## RPF1 (Brix domain-containing protein), Gallus gallus

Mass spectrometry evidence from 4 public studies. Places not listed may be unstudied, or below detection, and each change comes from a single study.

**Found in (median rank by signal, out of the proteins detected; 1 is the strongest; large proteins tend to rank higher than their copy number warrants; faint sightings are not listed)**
• chondrogenic micromass culture | rank 2500 of 5900 (1 study)
• midbrain | rank 3000 of 5800 (1 study)
• DT40 cells | rank 3000 of 5100 (2 studies, 2000 to 4000)

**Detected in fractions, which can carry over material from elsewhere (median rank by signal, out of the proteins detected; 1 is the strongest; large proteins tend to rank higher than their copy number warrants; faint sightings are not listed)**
• DT40 cells, chromatin | rank 1400 of 5700 (1 study)

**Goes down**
• day 15 vs day 1 of chondrogenic culture [chondrogenic micromass cultures from chicken embryonic limb bud chondroprogenitor cells]: 2.8× (n=3)
• day 6 vs day 1 of chondrogenic culture [chondrogenic micromass cultures from chicken embryonic limb bud chondroprogenitor cells]: 2.5× (n=3)